# tag-65 (SR-related CTD associated factor 6) in Caenorhabditis elegans

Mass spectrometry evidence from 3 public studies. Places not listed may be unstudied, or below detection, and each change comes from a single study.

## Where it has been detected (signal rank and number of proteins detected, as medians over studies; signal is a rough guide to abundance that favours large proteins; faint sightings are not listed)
- young adult; #1700 of 5400 (1 study)
- whole animal; #3000 of 4300 (1 study)

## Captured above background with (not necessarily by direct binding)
- DAF-16::TurboID pull-down vs control line pull-down, wild-type background [streptavidin pull-downs of biotinylated proteins from whole Caenorhabditis elegans animals]: quantified only in DAF-16 wild type (n=3)
- DAF-16::TurboID pull-down in daf-2(e1370) vs control line pull-down [streptavidin pull-downs of biotinylated proteins from whole Caenorhabditis elegans animals]: quantified only in DAF-16 daf-2 (n=3)